Title: C4B63_12g206 START domain-containing protein, Trypanosoma cruzi

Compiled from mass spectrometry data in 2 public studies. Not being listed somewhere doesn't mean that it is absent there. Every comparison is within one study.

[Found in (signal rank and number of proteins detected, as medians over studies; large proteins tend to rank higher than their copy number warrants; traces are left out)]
- cultured cells [no. 1400 of 3200 (1 study)]
- cultured cells (Trypanosoma cruzi with Rattus norvegicus) [no. 1800 of 3100 (1 study)]

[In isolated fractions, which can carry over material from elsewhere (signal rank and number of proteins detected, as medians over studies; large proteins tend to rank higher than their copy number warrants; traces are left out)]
- cultured cells, soluble fraction [no. 500 of 2000 (1 study)]

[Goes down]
- metacyclic trypomastigotes vs epimastigotes [Trypanosoma cruzi Sylvio X10 metacyclic trypomastigotes purified from culture vs Trypanosoma cruzi Sylvio X10 epimastigotes from axenic culture]: 2.4-fold (n=4)
- amastigotes vs epimastigotes [Trypanosoma cruzi Sylvio X10 amastigotes purified from infected H9-C2 cardiomyocyte cultures vs Trypanosoma cruzi Sylvio X10 epimastigotes from axenic culture]: 1.8-fold (n=4)
- cell-derived trypomastigotes vs epimastigotes [Trypanosoma cruzi Sylvio X10 cell culture-derived trypomastigotes from infected H9-C2 cardiomyocyte cultures vs Trypanosoma cruzi Sylvio X10 epimastigotes from axenic culture]: 2.4-fold (n=4)